**RAD23B knockdown in replicatively senescent human WI-38 fibroblasts**

WI-38 human fibroblasts that had reached replicative senescence at population doubling level 68 were transfected for 72 h with a RAD23B siRNA or a non-targeting control siRNA, and whole-cell proteomes were compared. RAD23B partners XPC in nucleotide excision repair and also shuttles ubiquitinated proteins to the proteasome.

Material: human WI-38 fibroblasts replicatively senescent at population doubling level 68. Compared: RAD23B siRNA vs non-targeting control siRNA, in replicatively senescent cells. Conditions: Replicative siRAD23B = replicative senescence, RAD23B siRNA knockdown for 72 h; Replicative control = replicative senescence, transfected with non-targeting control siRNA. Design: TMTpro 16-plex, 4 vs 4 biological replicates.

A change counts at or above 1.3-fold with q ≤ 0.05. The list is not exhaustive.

Of 2520 proteins compared, 14 were higher and 4 lower in “Replicative siRAD23B” than in “Replicative control”.

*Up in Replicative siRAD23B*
gene	accession	protein	factor	same direction in
ARL6IP1	Q15041	ADP-ribosylation factor-like protein 6-interacting protein 1	2.1-fold	4/4
F3	P13726	Tissue factor	1.7-fold	4/4
GPX8	Q8TED1	Probable glutathione peroxidase 8	1.7-fold	4/4
SPART	Q8N0X7	Spartin	1.7-fold	4/4
MTHFD2	P13995	Bifunctional methylenetetrahydrofolate dehydrogenase/cyclohydrolase, mitochondrial	1.6-fold	4/4
LAMC1	P11047	Laminin subunit gamma-1	1.4-fold	4/4
PLPP3	O14495	Phospholipid phosphatase 3	1.4-fold	4/4
NUFIP2	Q7Z417	FMR1-interacting protein NUFIP2	1.4-fold	4/4
GBP1	P32455	Guanylate-binding protein 1	1.4-fold	4/4
GNB4	Q9HAV0	Guanine nucleotide-binding protein subunit beta-4	1.4-fold	4/4
SPARC	P09486	SPARC	1.4-fold	4/4
ALDH1B1	P30837	Aldehyde dehydrogenase X, mitochondrial	1.3-fold	4/4
GPD2	P43304	Glycerol-3-phosphate dehydrogenase, mitochondrial	1.3-fold	4/4
LRPPRC	P42704	Leucine-rich PPR motif-containing protein, mitochondrial	1.3-fold	4/4

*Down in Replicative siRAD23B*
gene	accession	description	factor	same direction in
RAD23B	P54727	UV excision repair protein RAD23 homolog B	1.9-fold	4/4
ECE1	P42892	Endothelin-converting enzyme 1	1.8-fold	4/4
SLC2A1	P11166	Solute carrier family 2, facilitated glucose transporter member 1	1.5-fold	4/4
PLAU	P00749	Urokinase-type plasminogen activator	1.4-fold	4/4

A small set of proteins passes the significance test. Tissue factor (F3), GPX8, MTHFD2 and ARL6IP1 rise, while urokinase (PLAU) and the glucose transporter SLC2A1 fall. ECE1 drops almost as much as RAD23B, and because a single siRNA was used, an off-target effect is possible.